## Elongation factor Ts, mitochondrial (mEFTs) in Drosophila melanogaster

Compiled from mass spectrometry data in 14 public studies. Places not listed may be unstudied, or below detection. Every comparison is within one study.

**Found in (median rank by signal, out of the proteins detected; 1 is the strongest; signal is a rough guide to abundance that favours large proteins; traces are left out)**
testis; no. 380 of 5700 (1 study)
flight muscle; no. 360 of 2200 (1 study)
embryo; no. 740 of 1600 (1 study)
whole body; no. 1500 of 4900 (2 studies, 940 to 2000)
head; no. 1500 of 4600 (4 studies, 500 to 2100)
S2R+ cells; no. 1400 of 4200 (1 study)
S2 cells; no. 820 of 1400 (1 study)
S2 cells (Drosophila melanogaster with Cricket paralysis virus); no. 830 of 1400 (1 study)
larva; no. 1700 of 5100 (2 studies, 1500 to 1800)
prepupa; no. 2700 of 6900 (1 study)

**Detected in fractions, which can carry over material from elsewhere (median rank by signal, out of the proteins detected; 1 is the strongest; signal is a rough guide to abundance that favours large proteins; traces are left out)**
L2-4 cells, membranes; no. 1100 of 3900 (1 study)

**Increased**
P. entomophila infection (16 h) vs uninfected — dissected guts of adult male Drosophila melanogaster — 1.7x (n=5)
P. entomophila infection (16 h) vs uninfected — dissected guts of adult female Drosophila melanogaster — 1.5x (n=5)